## Rattus norvegicus Hspa5 (Endoplasmic reticulum chaperone BiP) [P06761]

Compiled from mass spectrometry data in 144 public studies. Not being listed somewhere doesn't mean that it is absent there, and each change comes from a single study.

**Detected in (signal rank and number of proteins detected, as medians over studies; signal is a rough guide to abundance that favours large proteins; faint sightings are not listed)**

- spermatids: rank 4 of 4200 (1 study)
- R28 cells: rank 4 of 4200 (1 study)
- prostate: rank 4 of 3900 (1 study)
- spermatocytes: rank 5 of 4300 (1 study)
- Sertoli cells: rank 8 of 4400 (1 study)
- INS-1E cells: rank 14 of 6300 (2 studies, 4 to 23)
- INS-1 cells: rank 16 of 5000 (1 study)
- cardiac fibroblasts: rank 12 of 2800 (1 study)
- neurointermediate lobe of pituitary: rank 22 of 7400 (2 studies, 17 to 28)
- RCS cells: rank 16 of 3400 (1 study)
- INS-1 832/13 cells: rank 17 of 3200 (1 study)
- submandibular gland: rank 22 of 4700 (1 study)
- liver microtissues: rank 10 of 880 (1 study)
- cardiomyocyte-neuron co-culture: rank 17 of 2500 (1 study)
- primitive heart tube: rank 29 of 7100 (1 study)
- heart primordium: rank 30 of 7200 (1 study)
- cardiomyocytes: rank 22 of 3500 (4 studies, 12 to 28)
- ependymal cells: rank 13 of 1100 (1 study)
- thymus: rank 24 of 3800 (1 study)
- cultured neuronal cells: rank 31 of 6300 (1 study)
- NR8383 cells: rank 26 of 3700 (2 studies, 20 to 33)
- bone marrow mesenchymal stromal cells: rank 50 of 7300 (1 study)
- testis: rank 34 of 3000 (4 studies, 15 to 56)
- astrocytes: rank 30 of 2200 (2 studies, 20 to 41)
- left atrium: rank 53 of 5600 (1 study)
- liver: rank 40 of 3000 (14 studies, middle half 28 to 62)
- right atrium: rank 58 of 5700 (1 study)
- atrial cardiomyocytes: rank 55 of 4400 (1 study)
- oligodendrocyte precursor cells: rank 50 of 3400 (1 study)
- NR8383 macrophages: rank 32 of 1300 (1 study)
- visual cortex: rank 40 of 1900 (1 study)
- ovary: rank 53 of 2400 (1 study)
- lung: rank 79 of 5100 (3 studies, 51 to 180)
- PC12 cells: rank 69 of 3600 (3 studies, 51 to 270)
- spinal cord: rank 86 of 4900 (5 studies, 23 to 260)
- primary hepatocytes: rank 60 of 2200 (1 study)
- C6 cells: rank 42 of 1100 (2 studies, 35 to 49)
- cortical neurons: rank 74 of 3300 (2 studies, 38 to 110)
- glomerulus: rank 100 of 6200 (1 study)
- lateral septum: rank 94 of 3800 (1 study)
- spleen: rank 98 of 2600 (1 study)
- left ventricle: rank 140 of 5400 (1 study)
- trigeminal ganglion: rank 140 of 4800 (1 study)
- skin: rank 56 of 780 (1 study)
- kidney tubules: rank 160 of 5900 (1 study)
- colon: rank 88 of 1800 (1 study)
- frontal cortex: rank 160 of 5800 (2 studies, 150 to 180)
- hippocampus: rank 140 of 4000 (11 studies, middle half 120 to 210)
- heart ventricle: rank 110 of 2100 (1 study)
- kidney: rank 160 of 4000 (6 studies, 38 to 280)
- blood: rank 93 of 1400 (1 study)
- medial amygdala: rank 170 of 4500 (1 study)
- medial prefrontal cortex: rank 170 of 4500 (1 study)
- cerebellum molecular layer: rank 190 of 5100 (1 study)
- cochlea: rank 120 of 2000 (1 study)
- brain: rank 150 of 3200 (9 studies, middle half 79 to 200)
- right ventricle: rank 190 of 3200 (2 studies, 130 to 250)
- cerebellar white matter: rank 250 of 4900 (1 study)
- heart left ventricle: rank 210 of 3300 (5 studies, 110 to 300)
- tendon: rank 58 of 220 (1 study)
- nucleus accumbens: rank 330 of 5900 (2 studies, 160 to 510)
- heart: rank 200 of 2100 (14 studies, middle half 170 to 270)
- tibialis anterior muscle: rank 120 of 640 (1 study)
- skeletal muscle: rank 240 of 2600 (2 studies, 120 to 350)
- neocortex: rank 280 of 3300 (1 study)
- periodontal ligament: rank 71 of 190 (1 study)
- muscle: rank 240 of 1400 (1 study)
- cerebrospinal fluid: rank 200 of 990 (1 study)
- urine: rank 300 of 1900 (1 study)
- bronchoalveolar lavage fluid: rank 150 of 470 (1 study)
- spinal dorsal horn: rank 330 of 1700 (1 study)
- retina: rank 180 of 520 (2 studies, 140 to 230)
- saliva: rank 150 of 360 (1 study)
- plantaris muscle: rank 270 of 1100 (1 study)
- intestinal fluid: rank 180 of 480 (1 study)
- gastrocnemius muscle: rank 190 of 400 (1 study)
- biotube graft: rank 420 of 1600 (1 study)

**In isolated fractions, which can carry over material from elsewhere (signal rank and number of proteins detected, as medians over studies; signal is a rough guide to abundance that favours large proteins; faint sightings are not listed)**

- cardiomyocytes, membranes and myofilaments: rank 3 of 1500 (1 study)
- INS-1E cells, membranes: rank 8 of 9300 (1 study)
- liver, microsomes: rank 25 of 5400 (1 study)
- L6 myoblasts, membranes: rank 35 of 6200 (1 study)
- right ventricle, mitochondria: rank 27 of 2500 (1 study)
- neonatal ventricular myocytes, culture medium: rank 16 of 620 (1 study)
- PC12 cells, culture medium: rank 28 of 1600 (2 studies, 27 to 28)
- hippocampus, synaptoneurosomes: rank 45 of 3800 (1 study)
- frontal cortex, synaptosomes: rank 85 of 6700 (1 study)
- INS-1E cells, nucleus: rank 110 of 9300 (1 study)
- prefrontal cortex, synaptosomes: rank 56 of 1800 (1 study)
- cultured neurons, membranes: rank 66 of 2300 (1 study)
- hippocampus, synaptosomes: rank 65 of 2100 (1 study)
- NR8383 cells, culture medium: rank 33 of 450 (1 study)
- prefrontal cortex, non-synaptic mitochondria: rank 61 of 960 (1 study)
- NR8383 macrophages, culture medium: rank 52 of 540 (1 study)
- prefrontal cortex, synaptosol: rank 67 of 850 (1 study)
- striatum, membranes: rank 150 of 2400 (1 study)
- spleen, extracellular matrix extract: rank 72 of 480 (1 study)
- heart, mitochondria: rank 100 of 790 (1 study)
- spermatids, manchette: rank 160 of 1700 (1 study)
- prefrontal cortex, cytosol: rank 150 of 1200 (2 studies)
- juxtamedullary renal cortex, depleted of abundant proteins: rank 190 of 1500 (1 study)
- kidney, mitochondria: rank 140 of 810 (1 study)
- outer renal cortex, depleted of abundant proteins: rank 200 of 1500 (1 study)
- INS-1E cells, cytoplasm: rank 450 of 6800 (1 study)
- primary hepatocytes, culture medium: rank 160 of 720 (1 study)
- brain, synaptic vesicles: rank 340 of 2300 (2 studies, 290 to 380)
- forebrain, nucleus: rank 210 of 850 (1 study)
- cultured neuronal cells, culture medium: rank 560 of 2900 (1 study)

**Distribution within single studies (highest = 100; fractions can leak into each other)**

- liver 100, testis 42, spleen 29, kidney 22, down to skeletal muscle 12
- testis 100, kidney 43, lung 36, skeletal muscle 27
- liver 100, testis 67, kidney 31, brain 19
- angiotumoroids 100, microvascular fragment spheroids 55, tumor cell spheroids 44
- fractions of INS-1E cells: membranes 100, whole 69, nucleus 35, cytoplasm 6

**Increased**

- angiotumoroid (tumor cells plus microvascular fragments) vs tumor cell spheroid — angiotumoroids of primary rat breast tumor cells co-cultured with adipose-derived microvascular fragments in low-attachment culture vs spheroids of primary rat breast tumor cells grown in low-attachment culture — 2.3× (n=4)
- angiotumoroid (tumor cells plus microvascular fragments) vs microvascular fragment spheroid — angiotumoroids of primary rat breast tumor cells co-cultured with adipose-derived microvascular fragments in low-attachment culture vs spheroids of rat adipose-derived microvascular fragments grown in low-attachment culture — 1.8× (n=4)
- supravalvar aortic stenosis vs sham control, both sedentary — left ventricle myocardium of adult Wistar rats — 1.7× (n=10)
- pregnancy (day 18 of gestation) vs non-pregnant — liver of adult female Wistar rats — 1.5× (n=7)

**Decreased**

- thapsigargin 200 nM (16 h) vs untreated — rat INS-1E insulinoma cells — 3.5× (n=2)
- thapsigargin 200 nM (24 h) vs untreated — rat INS-1E insulinoma cells — 3.1× (n=2)

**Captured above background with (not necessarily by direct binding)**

- UV crosslinking vs no UV, after pacSph labelling — streptavidin pull-downs of pacSph-labelled sphingolipid-protein complexes from Sgpl1-knockout rat Ins1E cells — 3.8× (n=4, technical repeats)
- PDE2A2-mCherry pull-down vs mCherry alone — RFP-Trap pull-downs from neonatal rat ventricular myocytes — 6.6× (n=3)
- PDE3A1-mCherry pull-down vs mCherry alone — RFP-Trap pull-downs from neonatal rat ventricular myocytes — 6.6× (n=3)
- PDE3A2-mCherry pull-down vs mCherry alone — RFP-Trap pull-downs from neonatal rat ventricular myocytes — 2.5× (n=3)

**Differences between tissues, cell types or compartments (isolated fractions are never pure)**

- synaptic vesicle fraction vs synaptosome fraction — Rattus norvegicus brain — 3.3× lower (n=3)
- brain vs liver — Rattus norvegicus — 5× lower (n=3)
- cytoplasm vs total lysate — Rattus norvegicus INS-1E cells — 13× lower (n=3)
- nucleus vs total lysate — Rattus norvegicus INS-1E cells — 2.1× lower (n=3)
- kidney vs liver — Rattus norvegicus — 3.3× lower (n=3)
- liver vs brain — Rattus norvegicus — 8× higher (n=8, technical repeats)
- skeletal muscle vs liver, both fresh frozen — Rattus norvegicus — 7.5× lower (n=4)
- testis vs kidney — Rattus norvegicus — 2.4× higher (n=4)
- testis vs liver — Rattus norvegicus — 1.5× lower (n=3)